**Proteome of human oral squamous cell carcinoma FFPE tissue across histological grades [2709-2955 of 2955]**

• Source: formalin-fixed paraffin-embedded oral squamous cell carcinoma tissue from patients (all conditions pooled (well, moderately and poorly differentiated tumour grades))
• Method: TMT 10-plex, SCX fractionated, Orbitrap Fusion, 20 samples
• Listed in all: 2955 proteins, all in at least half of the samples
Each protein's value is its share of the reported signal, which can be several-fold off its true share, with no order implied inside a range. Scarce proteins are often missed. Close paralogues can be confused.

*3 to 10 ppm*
NP_001307582.1#NUP88#4927#nuclear pore complex protein Nup88 isoform 1 (1002341820); XP_016856104.1#EPS15#2060#PREDICTED: epidermal growth factor receptor substrate 15 isoform X1 (1034556458); XP_016874923.1#PPHLN1#51535#PREDICTED: periphilin-1 isoform X1 (1034579978); XP_016874933.1#PPHLN1#51535#PREDICTED: periphilin-1 isoform X12 (1034580000); XP_016876952.1#LGMN#5641#PREDICTED: legumain isoform X1 (1034587582); XP_016858797.1#NUP35#129401#PREDICTED: nucleoporin NUP53 isoform X1 (1034611462); XP_016884588.1#GTPBP1#9567#PREDICTED: GTP-binding protein 1 isoform X1 (1034629940); XP_016862664.1#CRELD1#78987#PREDICTED: cysteine-rich with EGF-like domain protein 1 isoform X2 (1034635492); XP_011515270.2#AGO2#27161#PREDICTED: protein argonaute-2 isoform X1 (1034659931); NP_775882.2#FAM98B#283742#protein FAM98B (109452587); NP_001035088.2#FAM83G#644815#protein FAM83G (115392150); NP_057058.2#CRYL1#51084#lambda-crystallin homolog (115430219); NP_071413.1#GOLPH3#64083#Golgi phosphoprotein 3 (11545859); NP_005568.2#LPA#4018#apolipoprotein(a) precursor (116292750); NP_073587.1#PARP12#64761#poly (12232413); NP_006074.2#IK#3550#protein Red (125988409); NP_076956.1#GGCT#79017#gamma-glutamylcyclotransferase isoform 1 (13129018); NP_055321.1#TOR1B#27348#torsin-1B isoform 1 precursor (14149653); NP_115721.1#PYM1#84305#partner of Y14 and mago isoform 1 (14150139); NP_000054.2#C2#717#complement C2 isoform 1 preproprotein (14550407); NP_056377.1#UBXN7#26043#UBX domain-containing protein 7 (149944496); NP_003881.2#FCGBP#8857#IgGFc-binding protein precursor (154146262); NP_149034.2#KRT84#3890#keratin, type II cuticular Hb4 (15431316); NP_006353.2#NXF1#10482#nuclear RNA export factor 1 isoform 1 (15487670); NP_057070.3#CRLF3#51379#cytokine receptor-like factor 3 (156142186).
NP_071396.4#KIF13A#63971#kinesin-like protein KIF13A isoform a (157738621); NP_478059.1#PSAT1#29968#phosphoserine aminotransferase isoform 1 (17402893); NP_009190.2#VPS45#11311#vacuolar protein sorting-associated protein 45 isoform 1 (18105063); NP_001120683.1#SHTN1#57698#shootin-1 isoform a (187761324); NP_055819.2#EXOSC7#23016#exosome complex component RRP42 (189083688); NP_653173.1#TBC1D2B#23102#TBC1 domain family member 2B isoform a (194018478); NP_055953.3#RTF1#23168#RNA polymerase-associated protein RTF1 homolog (195976782); NP_003078.2#SNCG#6623#gamma-synuclein (209693439); NP_001135825.1#PPP3CB#5532#serine/threonine-protein phosphatase 2B catalytic subunit beta isoform isoform a (215272352); NP_079087.3#CPSF7#79869#cleavage and polyadenylation specificity factor subunit 7 isoform 1 (217035102); NP_060726.3#WDR12#55759#ribosome biogenesis protein WDR12 (217330644); NP_001138749.1#NECAP2#55707#adaptin ear-binding coat-associated protein 2 isoform 2 (223942032); NP_003828.2#FBP2#8789#fructose-1,6-bisphosphatase isozyme 2 (22907028); NP_060327.3#SSH3#54961#protein phosphatase Slingshot homolog 3 (239582767); NP_061174.1#CTTNBP2NL#55917#CTTNBP2 N-terminal-like protein (24308179); NP_057637.2#NUP62#23636#nuclear pore glycoprotein p62 (24497605); NP_001158213.1#ARHGAP4#393#rho GTPase-activating protein 4 isoform 1 (258613907); NP_060700.2#NUP133#55746#nuclear pore complex protein Nup133 (26051235); NP_006727.2#DNAJB2#3300#dnaJ homolog subfamily B member 2 isoform b (27151736); NP_115834.1#PHF6#84295#PHD finger protein 6 isoform 1 (28557677); NP_803882.1#CYP20A1#57404#cytochrome P450 20A1 (29171730); NP_067006.3#RAP2C#57826#ras-related protein Rap-2c isoform 1 precursor (32129209); NP_113619.2#COG3#83548#conserved oligomeric Golgi complex subunit 3 (325197106); NP_001191732.1#ANO6#196527#anoctamin-6 isoform d (325651853); NP_003326.2#UBA7#7318#ubiquitin-like modifier-activating enzyme 7 (38045948).
NP_055506.1#AQR#9716#intron-binding protein aquarius (38788372); NP_000724.1#CD3E#916#T-cell surface glycoprotein CD3 epsilon chain precursor (4502671); NP_001250.1#CDK6#1021#cyclin-dependent kinase 6 (4502741); NP_000089.1#CPT2#1376#carnitine O-palmitoyltransferase 2, mitochondrial precursor (4503023); NP_002477.1#NCBP1#4686#nuclear cap-binding protein subunit 1 (4505343); NP_000929.1#POLR2B#5431#DNA-directed RNA polymerase II subunit RPB2 isoform 1 (4505941); NP_000008.1#ACADS#35#short-chain specific acyl-CoA dehydrogenase, mitochondrial isoform 1 precursor (4557233); NP_001433.1#FABP4#2167#fatty acid-binding protein, adipocyte (4557579); NP_000578.2#C7#730#complement component C7 precursor (45580688); NP_066275.3#HPR#3250#haptoglobin-related protein precursor (45580723); NP_004837.1#EIF4E2#9470#eukaryotic translation initiation factor 4E type 2 isoform A (4757702); NP_597677.2#NIPBL#25836#nipped-B-like protein isoform A (47578105); NP_998785.1#ATP6V1H#51606#V-type proton ATPase subunit H isoform 1 (47717102); NP_073605.4#RBM15#64783#putative RNA-binding protein 15 isoform 1 (47933339); NP_005397.1#ROCK1#6093#rho-associated protein kinase 1 (4885583); NP_055204.3#PELP1#27043#proline-, glutamic acid- and leucine-rich protein 1 isoform 1 (503774453); NP_001003810.1#HNRNPD#3184#heterogeneous nuclear ribonucleoprotein D0 isoform d (51477708); NP_002363.2#MAN2A1#4124#alpha-mannosidase 2 (51477714); XP_005265513.1#SLMAP#7871#PREDICTED: sarcolemmal membrane-associated protein isoform X1 (530373128); XP_005247590.1#PLD1#5337#PREDICTED: phospholipase D1 isoform X1 (530374780); XP_005267043.1#MAN1A1#4121#PREDICTED: mannosyl-oligosaccharide 1,2-alpha-mannosidase IA isoform X1 (530383710); XP_005268867.1#TBK1#29110#PREDICTED: serine/threonine-protein kinase TBK1 isoform X1 (530400118); XP_005254707.1#TPM1#7168#PREDICTED: tropomyosin alpha-1 chain isoform X15 (530406412); XP_005257486.1#ABI3#51225#PREDICTED: ABI gene family member 3 isoform X1 (530412354); XP_005274542.1#MXRA5#25878#PREDICTED: matrix-remodeling-associated protein 5 isoform X1 (530421042).
XP_005266191.1#SEC16A#9919#PREDICTED: protein transport protein Sec16A isoform X1 (530426853); NP_001273304.1#ITGAX#3687#integrin alpha-X isoform 1 precursor (556503454); NP_057300.2#DBR1#51163#lariat debranching enzyme (56549113); NP_001275727.1#MCRIP1#348262#mapk-regulated corepressor-interacting protein 1 isoform 1 (571330776); XP_006713730.1#POLR2H#5437#PREDICTED: DNA-directed RNA polymerases I, II, and III subunit RPABC3 isoform X1 (578807495); XP_006719924.1#SGCG#6445#PREDICTED: gamma-sarcoglycan isoform X1 (578824992); XP_006720089.1#ADSSL1#122622#PREDICTED: adenylosuccinate synthetase isozyme 1 isoform X2 (578825468); XP_006720633.1#PKM#5315#PREDICTED: pyruvate kinase PKM isoform X1 (578827087); NP_001966.1#ENO2#2026#gamma-enolase (5803011); NP_001015055.1#RTKN#6242#rhotekin isoform a (62739179); NP_001018119.1#PIR#8544#pirin (66363697); NP_001287848.1#HMGA2#8091#high mobility group protein HMGI-C isoform d (665506022); NP_036269.1#DDAH1#23576#N(G),N(G)-dimethylarginine dimethylaminohydrolase 1 isoform 1 (6912328); NP_006161.2#NOP2#4839#probable 28S rRNA (cytosine(4447)-C(5))-methyltransferase isoform 1 (76150623); XP_011538818.1#IFI44#10561#PREDICTED: interferon-induced protein 44 isoform X1 (767901948); XP_011540628.1#DOCK7#85440#PREDICTED: dedicator of cytokinesis protein 7 isoform X1 (767906494); XP_011532271.1#HHATL#57467#PREDICTED: protein-cysteine N-palmitoyltransferase HHAT-like protein isoform X1 (767923914); XP_011537840.1#PDCD11#22984#PREDICTED: protein RRP5 homolog isoform X1 (767962234); XP_011526201.1#GCDH#2639#PREDICTED: glutaryl-CoA dehydrogenase, mitochondrial isoform X1 (768001857); XP_011526372.1#POLR2E#5434#PREDICTED: DNA-directed RNA polymerases I, II, and III subunit RPABC1 isoform X1 (768002777); XP_011526480.1#SGTA#6449#PREDICTED: small glutamine-rich tetratricopeptide repeat-containing protein alpha isoform X1 (768003436); XP_011527050.1#ADNP#23394#PREDICTED: activity-dependent neuroprotector homeobox protein isoform X1 (768016784); XP_011527190.1#DDX27#55661#PREDICTED: probable ATP-dependent RNA helicase DDX27 isoform X1 (768017496); XP_011527207.1#ACSS2#55902#PREDICTED: acetyl-coenzyme A synthetase, cytoplasmic isoform X1 (768017601); XP_011528984.1#PLXNB2#23654#PREDICTED: plexin-B2 isoform X1 (768031366).
NP_001032410.1#CYFIP2#26999#cytoplasmic FMR1-interacting protein 2 isoform a (82617634); NP_060864.1#ABHD10#55347#mycophenolic acid acyl-glucuronide esterase, mitochondrial isoform 1 precursor (8923001); NP_001303260.1#ABHD14A-ACY1#100526760#ABHD14A-ACY1 readthrough (NMD candidate) (938318566); NP_001304824.1#PARP10#84875#poly (961525471); NP_071331.2#CSNK1G1#53944#casein kinase I isoform gamma-1 (98986450).

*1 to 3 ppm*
XP_016871749.1#ARL3#403#PREDICTED: ADP-ribosylation factor-like protein 3 isoform X1 (1034568278); XP_016873518.1#SCYL1#57410#PREDICTED: N-terminal kinase-like protein isoform X1 (1034574620); XP_016874544.1#ERC1#23085#PREDICTED: ELKS/Rab6-interacting/CAST family member 1 isoform X1 (1034578694); XP_016875107.1#SCYL2#55681#PREDICTED: SCY1-like protein 2 isoform X1 (1034580526); XP_016877678.1#MAP1A#4130#PREDICTED: microtubule-associated protein 1A isoform X1 (1034590616); XP_016878726.1#ABCC1#4363#PREDICTED: multidrug resistance-associated protein 1 isoform X1 (1034594636); XP_016878876.1#PDPR#55066#PREDICTED: pyruvate dehydrogenase phosphatase regulatory subunit, mitochondrial isoform X1 (1034595102); XP_016879914.1#DHRS7B#25979#PREDICTED: dehydrogenase/reductase SDR family member 7B isoform X2 (1034599042); XP_011523422.2#SGCA#6442#PREDICTED: alpha-sarcoglycan isoform X1 (1034600829); XP_016880468.1#SUPT6H#6830#PREDICTED: transcription elongation factor SPT6 isoform X1 (1034600953); XP_016864230.1#SORBS2#8470#PREDICTED: sorbin and SH3 domain-containing protein 2 isoform X2 (1034641541); XP_016865967.1#FAM83B#222584#PREDICTED: protein FAM83B isoform X1 (1034649102); XP_016866511.1#EXOC2#55770#PREDICTED: exocyst complex component 2 isoform X1 (1034650780); NP_006249.1#PRKG1#5592#cGMP-dependent protein kinase 1 isoform 2 (10835242); NP_777554.1#TRAPPC5#126003#trafficking protein particle complex subunit 5 (109698595); NP_001036002.1#SLC9A6#10479#sodium/hydrogen exchanger 6 isoform a precursor (110227626); NP_002194.2#ITGA2#3673#integrin alpha-2 precursor (116295258); NP_001070984.1#SLC39A7#7922#zinc transporter SLC39A7 isoform 1 precursor (117553619); NP_057736.4#CRNKL1#51340#crooked neck-like protein 1 isoform a (124256489); NP_076979.1#TMEM38A#79041#trimeric intracellular cation channel type A (13129060); NP_076998.1#C2orf49#79074#ashwin isoform 1 (13129094); NP_002817.2#QSOX1#5768#sulfhydryl oxidase 1 isoform a precursor (13325075); NP_542417.2#PRRC2A#7916#protein PRRC2A (149158690); NP_057152.2#FIS1#51024#mitochondrial fission 1 protein (151108473); NP_055779.2#EPN2#22905#epsin-2 isoform b (156671215); NP_065916.2#DHX36#170506#ATP-dependent RNA helicase DHX36 isoform 1 (167830433).
NP_110517.2#CTNNBL1#56259#beta-catenin-like protein 1 isoform 1 (18644734); NP_057055.2#MRPS7#51081#28S ribosomal protein S7, mitochondrial (186928852); NP_005735.2#ARIH1#25820#E3 ubiquitin-protein ligase ARIH1 (187761373); NP_001122322.1#RRAD#6236#GTP-binding protein RAD (192807327); NP_005056.3#SEL1L#6400#protein sel-1 homolog 1 isoform 1 precursor (19923669); NP_003160.2#SUPT5H#6829#transcription elongation factor SPT5 isoform a (20149524); NP_056238.2#AASDHPPT#60496#L-aminoadipate-semialdehyde dehydrogenase-phosphopantetheinyl transferase (20357568); NP_005795.2#DDX39A#10212#ATP-dependent RNA helicase DDX39A (21040371); NP_006800.2#TOMM34#10953#mitochondrial import receptor subunit TOM34 (21361356); NP_009096.2#SF3A2#8175#splicing factor 3A subunit 2 (21361376); NP_000146.2#GALT#2592#galactose-1-phosphate uridylyltransferase isoform 1 (22165416); NP_659001.2#SCEL#8796#sciellin isoform 1 (238908499); NP_056449.1#KIAA1279#26128#KIF1-binding protein (24308113); NP_705618.1#NUP155#9631#nuclear pore complex protein Nup155 isoform 1 (24430149); NP_055428.1#FAF2#23197#FAS-associated factor 2 (24797106); NP_001159403.1#RRM2#6241#ribonucleoside-diphosphate reductase subunit M2 isoform 1 (260064013); NP_059122.2#NUP54#53371#nucleoporin p54 isoform 1 (26051237); NP_056330.3#KRT23#25984#keratin, type I cytoskeletal 23 isoform 1 (27894339); NP_001171501.1#SF1#7536#splicing factor 1 isoform 6 (295842330); NP_817092.1#PPM1G#5496#protein phosphatase 1G (29826282); NP_689480.2#RNF185#91445#E3 ubiquitin-protein ligase RNF185 isoform 1 (31542783); NP_003239.2#THBS4#7060#thrombospondin-4 isoform a precursor (31543806); NP_076417.2#AACS#65985#acetoacetyl-CoA synthetase isoform 1 (31982927); NP_001191812.1#RAB43#339122#ras-related protein Rab-43 isoform a (325910891); NP_001193541.1#CHTOP#26097#chromatin target of PRMT1 protein isoform 2 (331028739); NP_001193946.1#SMTN#6525#smoothelin isoform d (333360858).
NP_874365.3#SCRIB#23513#protein scribble homolog isoform a (355390313); NP_005329.3#HIP1#3092#huntingtin-interacting protein 1 isoform 1 (38045919); NP_938023.1#TMEM173#340061#stimulator of interferon genes protein isoform 1 (38093659); NP_060176.2#WDR55#54853#WD repeat-containing protein 55 (38327642); NP_006214.2#PIN4#5303#peptidyl-prolyl cis-trans isomerase NIMA-interacting 4 isoform 1 (38679892); NP_001254507.1#TOR1AIP1#26092#torsin-1A-interacting protein 1 isoform 1 (389886539); NP_001257330.1#RXRB#6257#retinoic acid receptor RXR-beta isoform 1 (393715097); NP_054888.2#CHMP4A#29082#charged multivesicular body protein 4a (40548422); NP_003965.2#DOK2#9046#docking protein 2 isoform a (41406050); NP_940916.2#NHLRC2#374354#NHL repeat-containing protein 2 (42476013); NP_787072.2#EXOC8#149371#exocyst complex component 8 (44921615); NP_001598.1#ACAA1#30#3-ketoacyl-CoA thiolase, peroxisomal isoform a (4501853); NP_000291.1#PLA2G2A#5320#phospholipase A2, membrane associated precursor (4505849); NP_002848.1#PEX19#5824#peroxisomal biogenesis factor 19 isoform a (4506339); NP_689606.2#KLHL40#131377#kelch-like protein 40 (45593142); NP_004392.1#DFFA#1676#DNA fragmentation factor subunit alpha isoform 1 (4758148); NP_004413.1#DVL2#1856#segment polarity protein dishevelled homolog DVL-2 (4758216); NP_004420.1#EFNB1#1947#ephrin-B1 precursor (4758248); NP_004123.1#HABP2#3026#hyaluronan-binding protein 2 isoform 1 preproprotein (4758502); NP_004689.1#PRPF3#9129#U4/U6 small nuclear ribonucleoprotein Prp3 (4758556); NP_004274.1#RAB3D#9545#ras-related protein Rab-3D (4759000); NP_003950.1#HIP1R#9026#huntingtin-interacting protein 1-related protein isoform 1 (48762942); XP_005273161.1#GUK1#2987#PREDICTED: guanylate kinase isoform X2 (530366145); XP_005262745.1#SEC24B#10427#PREDICTED: protein transport protein Sec24B isoform X1 (530377065); XP_005251987.1#GOLGA2#2801#PREDICTED: golgin subfamily A member 2 isoform X1 (530390995); XP_005269446.1#TACC2#10579#PREDICTED: transforming acidic coiled-coil-containing protein 2 isoform X1 (530392777).
XP_005253054.1#USP47#55031#PREDICTED: ubiquitin carboxyl-terminal hydrolase 47 isoform X1 (530395515); XP_005268284.1#CDC42BPB#9578#PREDICTED: serine/threonine-protein kinase MRCK beta isoform X1 (530404957); XP_005257624.1#UBE2O#63893#PREDICTED: (E3-independent) E2 ubiquitin-conjugating enzyme isoform X1 (530412646); XP_005262425.1#DOCK11#139818#PREDICTED: dedicator of cytokinesis protein 11 isoform X1 (530422334); XP_005256131.1#TLDC1#57707#PREDICTED: TLD domain-containing protein 1 isoform X1 (530424164); XP_005258181.1#PTPN2#5771#PREDICTED: tyrosine-protein phosphatase non-receptor type 2 isoform X1 (530424900); XP_005259622.1#PALM#5064#PREDICTED: paralemmin-1 isoform X1 (530425257); NP_005054.3#SCD#6319#acyl-CoA desaturase (53759151); NP_006234.1#PPP2R5A#5525#serine/threonine-protein phosphatase 2A 56 kDa regulatory subunit alpha isoform isoform 1 (5453950); NP_001273768.1#FARP1#10160#FERM, RhoGEF and pleckstrin domain-containing protein 1 isoform 3 (558472848); NP_006701.1#COPS8#10920#COP9 signalosome complex subunit 8 isoform 1 (5729779); NP_006694.1#NUDT3#11165#diphosphoinositol polyphosphate phosphohydrolase 1 (5729804); XP_006718181.1#TSSC4#10078#PREDICTED: protein TSSC4 isoform X1 (578820263); XP_006718552.1#EML3#256364#PREDICTED: echinoderm microtubule-associated protein-like 3 isoform X1 (578821257); XP_006718732.1#SPTBN2#6712#PREDICTED: spectrin beta chain, non-erythrocytic 2 isoform X1 (578821687); XP_006721594.1#MINK1#50488#PREDICTED: misshapen-like kinase 1 isoform X1 (578829915); NP_006734.1#RBM3#5935#RNA-binding protein 3 (5803137); NP_006496.4#PVR#5817#poliovirus receptor isoform alpha precursor (609878250); NP_001012982.1#KLK6#5653#kallikrein-6 isoform A preproprotein (61744424); NP_002371.3#MATN2#4147#matrilin-2 isoform a precursor (62548860); NP_001280569.1#KIAA1033#23325#WASH complex subunit 7 isoform 1 (651167283); NP_004706.3#CTDP1#9150#RNA polymerase II subunit A C-terminal domain phosphatase isoform 1 (67188445); NP_079491.2#PUS1#80324#tRNA pseudouridine synthase A, mitochondrial isoform 1 (70166645); NP_037368.1#ATXN10#25814#ataxin-10 isoform 1 (7106299); NP_006651.2#CLPX#10845#ATP-dependent Clp protease ATP-binding subunit clpX-like, mitochondrial precursor (7242140); NP_001027565.1#HNRNPH2#3188#heterogeneous nuclear ribonucleoprotein H2 (74099697).
NP_054766.1#C19orf53#28974#leydig cell tumor 10 kDa protein homolog (7661742); NP_054884.1#NDUFAF4#29078#NADH dehydrogenase [ubiquinone] 1 alpha subcomplex assembly factor 4 (7661786); NP_055531.1#ACAP1#9744#arf-GAP with coiled-coil, ANK repeat and PH domain-containing protein 1 (7661880); NP_055454.1#TTC37#9652#tetratricopeptide repeat protein 37 (7662078); XP_011539174.1#ECE1#1889#PREDICTED: endothelin-converting enzyme 1 isoform X1 (767902817); XP_006710865.2#ABCD3#5825#PREDICTED: ATP-binding cassette sub-family D member 3 isoform X1 (767905372); XP_011531832.1#RFTN1#23180#PREDICTED: raftlin isoform X2 (767922766); XP_011533696.1#ASCC3#10973#PREDICTED: activating signal cointegrator 1 complex subunit 3 isoform X1 (767941789); XP_011514713.1#PRSS1#5644#PREDICTED: trypsin-1 isoform X1 (767948287); XP_011537286.1#SCAF11#9169#PREDICTED: protein SCAF11 isoform X4 (767975924); XP_011535274.1#PSEN1#5663#PREDICTED: presenilin-1 isoform X1 (767981053); XP_011522859.1#GPATCH8#23131#PREDICTED: G patch domain-containing protein 8 isoform X1 (767994135); XP_011524056.1#NAPG#8774#PREDICTED: gamma-soluble NSF attachment protein isoform X1 (767997919); NP_057043.1#TMX2#51075#thioredoxin-related transmembrane protein 2 isoform 1 precursor (7705726); NP_001293120.1#ARPP19#10776#cAMP-regulated phosphoprotein 19 isoform 1 (807201093); NP_002102.4#HTT#3064#huntingtin (90903231); NP_055578.2#MRPL19#9801#39S ribosomal protein L19, mitochondrial (94557305); NP_005489.2#AP1M2#10053#AP-1 complex subunit mu-2 isoform 2 (9506797); NP_001304028.1#DNAJB4#11080#dnaJ homolog subfamily B member 4 isoform a (952977816).

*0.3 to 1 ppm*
XP_016856320.1#USP24#23358#PREDICTED: ubiquitin carboxyl-terminal hydrolase 24 isoform X1 (1034557138); NP_055983.1#ZC3H4#23211#zinc finger CCCH domain-containing protein 4 (126723060); NP_001116437.1#RPTN#126638#repetin (171916097); NP_002403.2#MGMT#4255#methylated-DNA--protein-cysteine methyltransferase (197304670); NP_003809.1#CDS2#8760#phosphatidate cytidylyltransferase 2 (20143480); NP_660344.2#TVP23C#201158#Golgi apparatus membrane protein TVP23 homolog C isoform 1 (205277366); NP_054782.2#DBNL#28988#drebrin-like protein isoform a (21361670); NP_543010.3#DTD1#92675#D-tyrosyl-tRNA(Tyr) deacylase 1 isoform 2 (30795227); NP_065757.1#SCAF4#57466#splicing factor, arginine/serine-rich 15 isoform 1 (40789229); NP_002426.1#MPI#4351#mannose-6-phosphate isomerase isoform 1 (4505235); NP_001265138.1#NUP153#9972#nuclear pore complex protein Nup153 isoform 1 (503774352); XP_005266362.1#ZC3H13#23091#PREDICTED: zinc finger CCCH domain-containing protein 13 isoform X1 (530402194); XP_006711593.1#C1orf116#79098#PREDICTED: specifically androgen-regulated gene protein isoform X1 (578801475); NP_009016.1#FSTL1#11167#follistatin-related protein 1 precursor (5901956); NP_114437.2#EMILIN2#84034#EMILIN-2 precursor (60498978); XP_011542759.1#KIF13B#23303#PREDICTED: kinesin-like protein KIF13B isoform X1 (767950710); NP_001292583.1#LIME1#54923#lck-interacting transmembrane adapter 1 isoform 2 precursor (787166961).

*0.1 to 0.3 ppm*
NP_004651.2#DDX3Y#8653#ATP-dependent RNA helicase DDX3Y isoform 1 (13514809); NP_001193769.1#TGOLN2#10618#trans-Golgi network integral membrane protein 2 isoform 2 precursor (332205947).